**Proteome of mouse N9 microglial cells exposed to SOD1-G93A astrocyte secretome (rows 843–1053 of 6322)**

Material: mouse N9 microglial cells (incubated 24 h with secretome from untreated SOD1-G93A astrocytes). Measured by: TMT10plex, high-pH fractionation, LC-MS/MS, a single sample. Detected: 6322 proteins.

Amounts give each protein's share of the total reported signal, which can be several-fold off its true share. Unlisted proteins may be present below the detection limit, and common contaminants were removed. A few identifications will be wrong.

Rank	Gene	Amount (%)
843	Tbcd	0.03
844	Atp5po	0.03
845	Pak1ip1	0.03
846	Hm13	0.03
847	Arap1	0.03
848	Nop58	0.03
849	Tbl3	0.03
850	Tmpo	0.03
851	Rps24	0.03
852	Atxn2l	0.03
853	ACIN1	0.03
854	Stxbp3	0.03
855	Gla	0.03
856	Dlst	0.03
857	Glod4	0.03
858	Arpc4	0.03
859	Mtap	0.03
860	Srsf5	0.03
861	Bcat1	0.03
862	FNBP1	0.03
863	Dnmt3a	0.03
864	Tiprl	0.03
865	Ddx54	0.03
866	Slc25a4	0.03
867	Pwp2	0.03
868	Ppp2r1a	0.03
869	XRN1	0.03
870	Ifi202	0.03
871	Ilf3	0.029
872	Vps33a	0.029
873	WDR81	0.029
874	BMS1	0.029
875	ARHGEF2	0.029
876	Rpl26	0.029
877	TES	0.029
878	RHOA	0.029
879	MRC1	0.029
880	MLEC	0.029
881	PES1	0.029
882	Slc12a7	0.029
883	Mesd	0.029
884	Smu1	0.029
885	Dek	0.029
886	SLC25A11	0.029
887	PUM3	0.029
888	Cops3	0.029
889	SEC24C	0.029
890	Man2a1	0.029
891	Fus	0.029
892	Ascc3	0.029
893	SF3A3	0.029
894	APEH	0.029
895	Ppat	0.029
896	PCYT2	0.029
897	Ptcd3	0.029
898	Rbm25	0.029
899	Wdr75	0.029
900	Dnajb11	0.029
901	Etf1	0.029
902	Itgb1	0.029
903	FNDC3A	0.029
904	Psmb2	0.029
905	Ube2k	0.029
906	Skap2	0.029
907	Wdr48	0.029
908	Aimp1	0.029
909	ACTL6A	0.029
910	Rdx	0.029
911	Rps5	0.029
912	Shmt1	0.029
913	NBAS	0.028
914	Nle1	0.028
915	Cdc27	0.028
916	WDHD1	0.028
917	Ctps1	0.028
918	B4galnt1	0.028
919	SSBP1	0.028
920	Apex1	0.028
921	Cope	0.028
922	Psmb7	0.028
923	Dbnl	0.028
924	Atp13a1	0.028
925	Ptpn23	0.028
926	Golga5	0.028
927	Ugt1a7	0.028
928	Galk1	0.028
929	HNRNPR	0.028
930	Rpl31	0.028
931	Usp47	0.028
932	Ptpmt1	0.028
933	Naa50	0.028
934	ZZEF1	0.028
935	Hmgcl	0.028
936	Abcd3	0.028
937	Raly	0.028
938	HCFC1	0.028
939	Rabggta	0.028
940	Cc2d1b	0.028
941	Elp2	0.028
942	Epb41l2	0.028
943	FRYL	0.028
944	Mrps31	0.028
945	Gls	0.028
946	BSG	0.028
947	Trnt1	0.028
948	HELZ2	0.028
949	H1-5	0.028
950	Cyb5r3	0.028
951	MAGT1	0.028
952	Eif3d	0.028
953	IMPA2	0.028
954	Cars1	0.028
955	Acadvl	0.028
956	Prkcd	0.028
957	Hp1bp3	0.028
958	Psmb1	0.027
959	Vps26a	0.027
960	CMPK1	0.027
961	Prdx4	0.027
962	NCLN	0.027
963	TMED9	0.027
964	Elp1	0.027
965	Gpd1l	0.027
966	Lnpep	0.027
967	Dcaf13	0.027
968	DDX17	0.027
969	Fubp3	0.027
970	Pold1	0.027
971	Cdc42bpb	0.027
972	Exoc2	0.027
973	Exosc10	0.027
974	Plcb3	0.027
975	Far1	0.027
976	Nxf1	0.027
977	Dnm1l	0.027
978	Ddx27	0.027
979	Aldh1l1	0.027
980	Grpel1	0.027
981	Mon2	0.027
982	NUP107	0.027
983	Ufsp2	0.027
984	Mroh1	0.027
985	INTS1	0.027
986	ZC3HAV1	0.027
987	NUB1	0.027
988	ATL3	0.027
989	Dcaf8	0.027
990	Cpne3	0.027
991	HGS	0.027
992	Unc45a	0.027
993	FEN1	0.027
994	Tmem43	0.027
995	CRAT	0.027
996	IQGAP3	0.027
997	Sacm1l	0.027
998	UGGT2	0.027
999	MYO18A	0.027
1000	Pygb	0.027
1001	Ywhah	0.027
1002	Nvl	0.027
1003	MYCBP2	0.027
1004	Creld2	0.027
1005	ARHGEF6	0.027
1006	Esyt1	0.027
1007	LRRC47	0.027
1008	Eif3f	0.026
1009	PNKP	0.026
1010	Ddx39b	0.026
1011	Lmnb2	0.026
1012	P4ha1	0.026
1013	Hdgf	0.026
1014	Ctbp2	0.026
1015	Sugt1	0.026
1016	Acox3	0.026
1017	PSAP	0.026
1018	Sord	0.026
1019	Nln	0.026
1020	Chordc1	0.026
1021	FABP3	0.026
1022	Pdhb	0.026
1023	Gba1	0.026
1024	Etfdh	0.026
1025	ACAD11	0.026
1026	Rps10	0.026
1027	Aprt	0.026
1028	Pafah1b1	0.026
1029	Tmx3	0.026
1030	Pals2	0.026
1031	Ncbp2	0.026
1032	Sec63	0.026
1033	NCAPG	0.026
1034	Osbp	0.026
1035	Eed	0.026
1036	Usp24	0.026
1037	PBRM1	0.026
1038	STAG2	0.026
1039	Usp39	0.026
1040	Mrpl37	0.026
1041	CWC22	0.026
1042	Pik3r1	0.026
1043	Ppig	0.026
1044	Rpl37a	0.026
1045	Rrp9	0.026
1046	Vps18	0.026
1047	RBBP5	0.026
1048	MRPL3	0.026
1049	Lpl	0.026
1050	Thumpd1	0.026
1051	SEPT9	0.026
1052	RCC1	0.026
1053	Capn1	0.026